Bos taurus Protein S100-A9 (S100A9)

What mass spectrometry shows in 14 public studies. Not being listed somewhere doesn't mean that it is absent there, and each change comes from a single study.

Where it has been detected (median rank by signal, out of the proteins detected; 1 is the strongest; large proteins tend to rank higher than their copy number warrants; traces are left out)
• milk somatic cells: #17 of 1500 (1 study)
• rumen wall: #180 of 560 (1 study)
• sour cream (microbial community with Bos taurus): #160 of 400 (1 study)
• milk: #190 of 410 (2 studies, 180 to 200)
• foodcrust: #150 of 230 (1 study)
• rumen epithelium: #560 of 3000 (1 study)
• kefir (microbial community with Bos taurus): #220 of 390 (1 study)
• cottage cheese (microbial community with Bos taurus): #310 of 700 (1 study)
• milk (Bos mutus with Bos taurus): #260 of 410 (1 study)
• yogurt (microbial community with Bos taurus): #330 of 580 (1 study)
• peripheral blood lymphocytes: #940 of 1900 (1 study)
• corpus luteum: #1100 of 1700 (1 study)
• myoblasts: #1800 of 4800 (1 study)
• sperm: #1200 of 1700 (1 study)

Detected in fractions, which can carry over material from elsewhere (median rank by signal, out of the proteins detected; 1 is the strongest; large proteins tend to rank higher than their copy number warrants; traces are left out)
• liver, membranes: #160 of 1000 (1 study)
• fetal bovine serum, small extracellular vesicles: #150 of 800 (1 study)
• uterine fluid, extracellular vesicles: #420 of 1600 (2 studies, 260 to 590)

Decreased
• heat inactivation after EV depletion vs no heat inactivation [small extracellular vesicles isolated by ultracentrifugation from foetal bovine serum]: 16x (n=3)
• heat inactivation after EV depletion vs heat inactivation before EV depletion [small extracellular vesicles isolated by ultracentrifugation from foetal bovine serum]: 8.2x (n=3)
• pokeweed mitogen (48 h) vs unstimulated, in BNP immune deviant cows [peripheral blood lymphocytes of cows whose calves had bovine neonatal pancytopenia (immune deviant phenotype)]: 2.9x (n=2)